## Metabolites identified in urine from people without type 1 diabetes

Urine from human donors without type 1 diabetes was analysed by reversed-phase liquid chromatography with tandem mass spectrometry in positive ion mode, as part of a study of microbial metabolites linked to type 1 diabetes. Compounds were named by matching fragment spectra to reference libraries, so the list covers only molecules that ionise well and have library matches.

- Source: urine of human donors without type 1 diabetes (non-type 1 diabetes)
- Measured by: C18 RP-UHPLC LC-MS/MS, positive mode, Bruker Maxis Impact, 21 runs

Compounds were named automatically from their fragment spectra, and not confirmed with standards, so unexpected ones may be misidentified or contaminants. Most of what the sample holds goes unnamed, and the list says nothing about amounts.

{"name": "Tryptophan", "runs_seen_in": "20/21"}
{"name": "N6-Threonylcarbamoyladenosine", "runs_seen_in": "19/21"}
{"name": "Phenylacetylglutamine", "runs_seen_in": "18/21"}
{"name": "Phenylalanine", "runs_seen_in": "16/21"}
{"name": "N6-Succinyladenosine", "runs_seen_in": "14/21"}
{"name": "N1-Methyl-2-pyridone-5-carboxamide", "runs_seen_in": "12/21"}
{"name": "Histidine", "runs_seen_in": "11/21"}
{"name": "Theobromine", "runs_seen_in": "5/21"}
{"name": "Riboflavin", "runs_seen_in": "4/21"}
{"name": "Tetrahydroharman-3-carboxylic acid", "runs_seen_in": "4/21"}
{"name": "Tyrosine", "runs_seen_in": "4/21"}
{"name": "Anserine", "runs_seen_in": "2/21"}
{"name": "Kynurenic acid", "runs_seen_in": "2/21"}
{"name": "N-Cinnamoylglycine", "runs_seen_in": "2/21"}

Several identifications are classic urinary excretion products: the modified nucleosides N6-threonylcarbamoyladenosine and N6-succinyladenosine, the niacin breakdown product N1-methyl-2-pyridone-5-carboxamide, and phenylacetylglutamine, which forms from phenylacetate that gut bacteria produce from phenylalanine. Theobromine reflects intake of cocoa or chocolate, or of caffeine, which the body partly converts to theobromine, and N-cinnamoylglycine is a glycine conjugate of a dietary or microbial aromatic acid.